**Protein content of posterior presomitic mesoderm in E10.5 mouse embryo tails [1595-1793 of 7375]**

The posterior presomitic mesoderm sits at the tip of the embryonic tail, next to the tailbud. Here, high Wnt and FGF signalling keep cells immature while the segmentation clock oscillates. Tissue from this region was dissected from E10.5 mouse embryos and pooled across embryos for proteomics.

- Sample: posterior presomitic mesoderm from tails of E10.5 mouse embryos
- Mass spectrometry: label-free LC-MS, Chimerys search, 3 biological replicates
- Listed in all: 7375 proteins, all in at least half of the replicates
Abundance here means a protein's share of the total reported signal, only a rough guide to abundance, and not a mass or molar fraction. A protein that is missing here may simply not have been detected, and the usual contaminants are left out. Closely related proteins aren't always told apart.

1595. Tubg1 – Tubulin gamma chain [Q6F4J1] [74 ppm]
1596. Rab1b – Putative uncharacterized protein [Q3V3C2] [74 ppm]
1597. Erp29 – Endoplasmic reticulum resident protein 29 [P57759] [74 ppm]
1598. Ube2z – Ubiquitin-conjugating enzyme E2 Z [Q3UE37] [74 ppm]
1599. Ykt6 – Synaptobrevin homolog YKT6 [Q9CQW1] [74 ppm]
1600. Tfip11 – Tuftelin-interacting protein 11 [Q9ERA6] [74 ppm]
1601. Slc12a7 – Solute carrier family 12 member 7 [Q9WVL3] [74 ppm]
1602. Ist1 – IST1 homolog [Q9CX00] [74 ppm]
1603. Stk3 – Serine/threonine-protein kinase 3 [Q9JI10] [74 ppm]
1604. Rif1 – Telomere-associated protein RIF1 [J7I1C3] [73 ppm]
1605. Itgav – Integrin alpha-V [P43406] [73 ppm]
1606. Mapk3 – Mitogen-activated protein kinase 3 [Q63844] [73 ppm]
1607. Wdr36 – WD repeat domain 36 [Q3TAQ9] [73 ppm]
1608. Pole – DNA polymerase epsilon catalytic subunit A [Q9WVF7] [73 ppm]
1609. Cox5a – Cytochrome c oxidase subunit 5A, mitochondrial [P12787] [73 ppm]
1610. Rpap3 – RNA polymerase II-associated protein 3 [Q9D706] [73 ppm]
1611. Nudcd1 – NudC domain-containing protein 1 [Q6PIP5] [73 ppm]
1612. Ddx20 – Probable ATP-dependent RNA helicase DDX20 [Q9JJY4] [73 ppm]
1613. Dnttip2 – Deoxynucleotidyltransferase terminal-interacting protein 2 [Q8R2M2] [72 ppm]
1614. Zfp638 – Zinc finger protein 638 [A0A0N4SV80] [72 ppm]
1615. Lypla2 – Acyl-protein thioesterase 2 [Q9WTL7] [72 ppm]
1616. Prkar2a – Protein kinase, cAMP dependent regulatory, type II alpha [Q8K1M3] [72 ppm]
1617. Opa1 – Dynamin-like GTPase OPA1, mitochondrial [P58281] [72 ppm]
1618. Nt5c3b – 7-methylguanosine phosphate-specific 5'-nucleotidase [Q3UFY7] [72 ppm]
1619. Dhx36 – ATP-dependent DNA/RNA helicase DHX36 [Q8VHK9] [72 ppm]
1620. Wdr82 – WD repeat-containing protein 82 [Q8BFQ4] [72 ppm]
1621. Sec16a – Protein transport protein Sec16A [E9QAT4] [72 ppm]
1622. Rabgap1 – Rab GTPase-activating protein 1 [A2AWA9] [72 ppm]
1623. Dnajb1 – DnaJ homolog subfamily B member 1 [Q9QYJ3] [72 ppm]
1624. Cblb – E3 ubiquitin-protein ligase CBL-B [Q3TTA7] [72 ppm]
1625. Bms1 – BMS1 homolog, ribosome assembly protein (Yeast) [Q6PGF5] [72 ppm]
1626. Ercc6l – DNA excision repair protein ERCC-6-like [Q8BHK9] [72 ppm]
1627. Tomm34 – Mitochondrial import receptor subunit TOM34 [Q9CYG7] [72 ppm]
1628. Mpst – 3-mercaptopyruvate sulfurtransferase [Q99J99] [71 ppm]
1629. Setdb1 – Histone-lysine N-methyltransferase [D3YYC3] [71 ppm]
1630. Cnn2 – Calponin-2 [Q08093] [71 ppm]
1631. Scaf11 – SR-related CTD-associated factor 11 [E9PZM7] [71 ppm]
1632. Rps6ka3 – Ribosomal protein S6 kinase alpha-3 [P18654] [71 ppm]
1633. Ubxn7 – UBX domain-containing protein 7 [G5E8R8] [71 ppm]
1634. Dnajc3 – DnaJ homolog subfamily C member 3 [Q91YW3] [71 ppm]
1635. Prpsap1 – MCG6846, isoform CRA_c [B1AT82] [71 ppm]
1636. Mphosph10 – U3 small nucleolar ribonucleoprotein protein MPP10 [Q810V0] [71 ppm]
1637. gag-pol – Putative gag-pol protein [Q1W5W7] [71 ppm]
1638. Pola1 – DNA polymerase alpha catalytic subunit [P33609] [71 ppm]
1639. Bcat1 – Branched-chain-amino-acid aminotransferase [Q3TKJ1] [71 ppm]
1640. Cops8 – COP9 signalosome complex subunit 8 [Q8VBV7] [70 ppm]
1641. Polr2h – DNA-directed RNA polymerases I, II, and III subunit RPABC3 [Q923G2] [70 ppm]
1642. Tsr1 – Pre-rRNA-processing protein TSR1 homolog [Q5SWD9] [70 ppm]
1643. Mapkapk2 – Putative uncharacterized protein [Q3U2P8] [70 ppm]
1644. Cstf2t – Cleavage stimulation factor subunit 2 tau variant [Q8C7E9] [70 ppm]
1645. Lsm8 – U6 snRNA-associated Sm-like protein LSm8 [Q6ZWM4] [70 ppm]
1646. Ssbp1 – Single-stranded DNA binding protein 1 [Q8R2K3] [70 ppm]
1647. Fbln2 – Fibulin-2 [P37889] [70 ppm]
1648. Txndc17 – Thioredoxin domain-containing protein 17 [Q9CQM5] [70 ppm]
1649. Ndufab1 – Acyl carrier protein [Q3TJG2] [70 ppm]
1650. Nit2 – Omega-amidase NIT2 [Q9JHW2] [70 ppm]
1651. Rap1gds1 – Rap1 GTPase-GDP dissociation stimulator 1 [E9Q912] [70 ppm]
1652. Sbds – Ribosome maturation protein SBDS [P70122] [70 ppm]
1653. Ak3 – GTP:AMP phosphotransferase AK3, mitochondrial [Q9WTP7] [70 ppm]
1654. Sri – Sorcin [Q6P069] [70 ppm]
1655. Trip13 – Pachytene checkpoint protein 2 homolog [Q3UA06] [70 ppm]
1656. Nxn – Nucleoredoxin [P97346] [70 ppm]
1657. Tm9sf4 – Transmembrane 9 superfamily member 4 [Q8BH24] [70 ppm]
1658. Gldc – Glycine dehydrogenase (decarboxylating), mitochondrial [Q91W43] [70 ppm]
1659. Pmpca – Mitochondrial-processing peptidase subunit alpha [Q9DC61] [70 ppm]
1660. Ndufa8 – NADH dehydrogenase [ubiquinone] 1 alpha subcomplex subunit 8 [Q9DCJ5] [70 ppm]
1661. Tbc1d15 – TBC1 domain family member 15 [Q4TVN0] [69 ppm]
1662. Brd3 – Bromodomain-containing protein 3 [Q8K2F0] [69 ppm]
1663. Stk24 – Putative uncharacterized protein [Q3U3T6] [69 ppm]
1664. Asl – Putative uncharacterized protein [Q3UUH0] [69 ppm]
1665. Exosc10 – Exosome complex component 10 [P56960] [69 ppm]
1666. Strn3 – Striatin-3 [Q9ERG2] [69 ppm]
1667. Epha4 – Ephrin type-A receptor 4 [Q03137] [69 ppm]
1668. Gigyf2 – GRB10-interacting GYF protein 2 [G3UYG6] [69 ppm]
1669. Llgl1 – Lethal(2) giant larvae protein homolog 1 [A0A0R4J0S4] [69 ppm]
1670. Cwc15 – Spliceosome-associated protein CWC15 homolog [Q9JHS9] [69 ppm]
1671. Kif20a – Kinesin-like protein KIF20A [P97329] [69 ppm]
1672. Ppwd1 – Peptidylprolyl isomerase domain and WD repeat-containing protein 1 [Q8CEC6] [69 ppm]
1673. Wls – Protein wntless homolog [Q6DID7] [69 ppm]
1674. Thumpd1 – THUMP domain-containing protein 1 [Q99J36] [69 ppm]
1675. Tomm40 – Mitochondrial import receptor subunit TOM40 homolog [Q9QYA2] [69 ppm]
1676. Nek9 – MKIAA1995 protein [Q69Z43] [69 ppm]
1677. Prkra – Interferon-inducible double-stranded RNA-dependent protein kinase activator A [Q9WTX2] [68 ppm]
1678. Tle3 – Transducin-like enhancer protein 3 [E0CY14] [68 ppm]
1679. Cpox – Oxygen-dependent coproporphyrinogen-III oxidase, mitochondrial [P36552] [68 ppm]
1680. Cox6b1 – Cytochrome c oxidase subunit 6B1 [P56391] [68 ppm]
1681. Rfc1 – Replication factor C subunit 1 [G3UWX1] [68 ppm]
1682. Smc6 – Structural maintenance of chromosomes protein 6 [Q924W5] [68 ppm]
1683. Tm9sf3 – Transmembrane 9 superfamily member [Q571B0] [68 ppm]
1684. Ralb – Ras-related protein Ral-B [Q9JIW9] [68 ppm]
1685. Mob1b – MOB kinase activator 1B [Q3UDM0] [68 ppm]
1686. Rab6a – Ras-related protein Rab-6A [P35279] [68 ppm]
1687. Yme1l1 – ATP-dependent zinc metalloprotease YME1L1 [O88967] [68 ppm]
1688. Bccip – BRCA2 and CDKN1A-interacting protein [Q9CWI3] [68 ppm]
1689. Nploc4 – Nuclear protein localization protein 4 homolog [P60670] [68 ppm]
1690. Rcn3 – Reticulocalbin-3 [Q8BH97] [68 ppm]
1691. Utp14a – U3 small nucleolar RNA-associated protein 14 homolog A [Q640M1] [68 ppm]
1692. Atp5f1e – ATP synthase F(1) complex subunit epsilon, mitochondrial [P56382] [67 ppm]
1693. Anapc5 – Putative uncharacterized protein [Q3UFC2] [67 ppm]
1694. Rbbp5 – Retinoblastoma-binding protein 5 [Q8BX09] [67 ppm]
1695. Qki – KH domain-containing RNA-binding protein QKI [Q9QYS9] [67 ppm]
1696. Myo5a – Unconventional myosin-Va [D3Z4J3] [67 ppm]
1697. Thoc2 – THO complex subunit 2 [B1AZI6] [67 ppm]
1698. Eif1 – Eukaryotic translation initiation factor 1 [P48024] [67 ppm]
1699. Ube2d2 – Ubiquitin-conjugating enzyme E2 D2 [P62838] [67 ppm]
1700. Golga3 – Golgin subfamily A member 3 [E9QP99] [67 ppm]
1701. Sltm – SAFB-like transcription modulator [Q8CH25] [67 ppm]
1702. Pogz – Pogo transposable element with ZNF domain [B9EIG6] [67 ppm]
1703. Tmed7 – Transmembrane p24-trafficking protein 7 [D3YZZ5] [67 ppm]
1704. Spag7 – Sperm-associated antigen 7 [Q7TNE3] [67 ppm]
1705. Chaf1a – Chromatin assembly factor 1 subunit A [Q9QWF0] [67 ppm]
1706. Utp20 – Small subunit processome component 20 homolog [E9QK83] [67 ppm]
1707. Trnt1 – CCA tRNA nucleotidyltransferase 1, mitochondrial [Q8K1J6] [67 ppm]
1708. Mlec – Malectin [Q6ZQI3] [67 ppm]
1709. Esf1 – ESF1, nucleolar pre-rRNA processing protein, homolog (S. cerevisiae) [B2RXU2] [67 ppm]
1710. Usp19 – Ubiquitin carboxyl-terminal hydrolase 19 [J3KMM1] [67 ppm]
1711. Zc3h4 – Zinc finger CCCH domain-containing protein 4 [E9Q8K8] [67 ppm]
1712. Rock2 – Rho-associated protein kinase [F8VPK5] [67 ppm]
1713. Ints7 – Integrator complex subunit 7 [A0A0R4J0E4] [67 ppm]
1714. Swap70 – Switch-associated protein 70 [Q6A028] [66 ppm]
1715. Rcor2 – REST corepressor 2 [Q8C796] [66 ppm]
1716. Cstf3 – Cleavage stimulation factor subunit 3 [Q99LI7] [66 ppm]
1717. Gga2 – Putative uncharacterized protein [Q3UE19] [66 ppm]
1718. Senp3 – Sentrin-specific protease 3 [Q9EP97] [66 ppm]
1719. Dhrs1 – Dehydrogenase/reductase SDR family member 1 [Q99L04] [66 ppm]
1720. Kif2c – Kinesin-like protein [Q8BU22] [66 ppm]
1721. Ppp1cb – Serine/threonine-protein phosphatase PP1-beta catalytic subunit [P62141] [66 ppm]
1722. Rbx1 – E3 ubiquitin-protein ligase RBX1 [P62878] [66 ppm]
1723. Pald1 – Paladin [A0A0R4J007] [66 ppm]
1724. Pdgfra – Platelet-derived growth factor receptor alpha [P26618] [66 ppm]
1725. Xpo4 – Exportin-4 [A0A0R4J254] [66 ppm]
1726. Atp5mg – ATP synthase F(0) complex subunit g, mitochondrial [Q9CPQ8] [66 ppm]
1727. Gpc3 – Putative uncharacterized protein [Q3TX35] [66 ppm]
1728. Zc3h11a – Zinc finger CCCH domain-containing protein 11A [Q6NZF1] [66 ppm]
1729. Xrcc1 – Putative uncharacterized protein [Q3TN28] [66 ppm]
1730. Fmr1 – Synaptic functional regulator FMR1 [E9QAT0] [66 ppm]
1731. Tex10 – Testis-expressed protein 10 [Q3URQ0] [66 ppm]
1732. Mtch2 – Mitochondrial carrier homolog 2 [A2AFW6] [66 ppm]
1733. Arhgef7 – Rho guanine nucleotide exchange factor 7 [Q9ES28] [66 ppm]
1734. Tbxt – T-box transcription factor T [P20293] [66 ppm]
1735. Chd1 – Chromodomain-helicase-DNA-binding protein 1 [P40201] [66 ppm]
1736. M6pr – Cation-dependent mannose-6-phosphate receptor [P24668] [66 ppm]
1737. Ddx24 – ATP-dependent RNA helicase DDX24 [F8WJA0] [66 ppm]
1738. Trim33 – E3 ubiquitin-protein ligase TRIM33 [E9QME5] [65 ppm]
1739. Ubxn1 – UBX domain-containing protein 1 [Q922Y1] [65 ppm]
1740. Scp2 – Sterol carrier protein 2 [P32020] [65 ppm]
1741. Qrich1 – Glutamine-rich protein 1 [G3X8R5] [65 ppm]
1742. Btaf1 – B-TFIID TATA-box-binding protein-associated factor 1 [E9QAE3] [65 ppm]
1743. Eif2b2 – Translation initiation factor eIF2B subunit beta [Q99LD9] [65 ppm]
1744. Osgep – tRNA N6-adenosine threonylcarbamoyltransferase [Q8BWU5] [65 ppm]
1745. Ppp4r2 – Serine/threonine-protein phosphatase 4 regulatory subunit 2 [A0A0R4J0U2] [65 ppm]
1746. Anapc4 – Anaphase promoting complex subunit 4, isoform CRA_b [Q3TM92] [65 ppm]
1747. Polr1a – DNA-directed RNA polymerase I subunit RPA1 [O35134] [65 ppm]
1748. Ccdc25 – Coiled-coil domain-containing protein 25 [Q78PG9] [65 ppm]
1749. Atp6v1e1 – V-type proton ATPase subunit E 1 [P50518] [65 ppm]
1750. Pin1 – Peptidyl-prolyl cis-trans isomerase [Q3UTI7] [65 ppm]
1751. Hspbp1 – Hsp70-binding protein 1 [Q99P31] [65 ppm]
1752. Aldh16a1 – Aldehyde dehydrogenase family 16 member A1 [A0A1B0GSU0] [65 ppm]
1753. Mical1 – [F-actin]-monooxygenase MICAL1 [Q8VDP3] [64 ppm]
1754. Far1 – Fatty acyl-CoA reductase 1 [Q922J9] [64 ppm]
1755. Fam50a – Protein FAM50A [Q9WV03] [64 ppm]
1756. Prpf38b – Pre-mRNA-splicing factor 38B [Q80SY5] [64 ppm]
1757. Nif3l1 – NIF3-like protein 1 [Q9EQ80] [64 ppm]
1758. Rab8b – RAB8B, member RAS oncogene family [Q0PD49] [64 ppm]
1759. Hmgn5 – High mobility group nucleosome-binding domain-containing protein 5 [Q9JL35] [64 ppm]
1760. Znf22 – Zinc finger protein 22 [Q9ERU3] [64 ppm]
1761. Sf3b6 – Splicing factor 3B subunit 6 [P59708] [64 ppm]
1762. Kpna1 – Importin subunit alpha-5 [Q60960] [64 ppm]
1763. Atad2 – ATPase family AAA domain-containing protein 2 [G3X963] [64 ppm]
1764. Ddx41 – DEAD (Asp-Glu-Ala-Asp) box polypeptide 41 [A0A1S6GWJ4] [64 ppm]
1765. Mtor – Serine/threonine-protein kinase mTOR [Q9JLN9] [64 ppm]
1766. Cnot9 – CCR4-NOT transcription complex subunit 9 [Q9JKY0] [64 ppm]
1767. Tm9sf2 – Transmembrane 9 superfamily member [Q3TWB8] [64 ppm]
1768. Npm3 – Putative uncharacterized protein [Q3TAH3] [64 ppm]
1769. Nrbp1 – Putative uncharacterized protein [Q3TCW5] [63 ppm]
1770. Wiz – Protein Wiz [F6ZBR8] [63 ppm]
1771. Cdc42bpb – CDC42 binding protein kinase beta [B2RQQ7] [63 ppm]
1772. Glyr1 – Putative oxidoreductase GLYR1 [D3YYT1] [63 ppm]
1773. Cisd1 – CDGSH iron-sulfur domain-containing protein 1 [Q91WS0] [63 ppm]
1774. Sf3b5 – Splicing factor 3B subunit 5 [Q923D4] [63 ppm]
1775. Ubl4a – Ubiquitin-like protein GDX [Q684Q9] [63 ppm]
1776. Top3b – DNA topoisomerase 3-beta-1 [Q9Z321] [63 ppm]
1777. Chd7 – Chromodomain-helicase-DNA-binding protein 7 [A2AJK6] [63 ppm]
1778. Kntc1 – Kinetochore-associated protein 1 [Q8C3Y4] [63 ppm]
1779. Tes – Putative uncharacterized protein [Q921W7] [63 ppm]
1780. Nemf – Ribosome quality control complex subunit NEMF [Q8CCP0] [63 ppm]
1781. Tacc3 – Transforming acidic coiled-coil-containing protein 3 [Q9JJ11] [63 ppm]
1782. Ephb4 – Ephrin type-B receptor 4 [P54761] [63 ppm]
1783. Ctbp1 – C-terminal-binding protein 1 [O88712] [63 ppm]
1784. Acot1 – Acot1 protein [Q99L15] [63 ppm]
1785. Mex3a – Mex3 RNA-binding family member A [G3UYU0] [63 ppm]
1786. Mrps22 – Small ribosomal subunit protein mS22 [Q9CXW2] [63 ppm]
1787. Ndufa10 – NADH dehydrogenase [ubiquinone] 1 alpha subcomplex subunit 10, mitochondrial [Q99LC3] [63 ppm]
1788. Ezh2 – MKIAA4065 protein [Q571L5] [63 ppm]
1789. Uqcrb – Cytochrome b-c1 complex subunit 7 [Q9CQB4] [62 ppm]
1790. Nup62 – Putative uncharacterized protein [Q3TFE2] [62 ppm]
1791. Csk – Tyrosine-protein kinase CSK [P41241] [62 ppm]
1792. Lsm14a – Protein LSM14 homolog A [Q8K2F8] [62 ppm]
1793. Ppfibp1 – Putative uncharacterized protein [Q3U417] [62 ppm]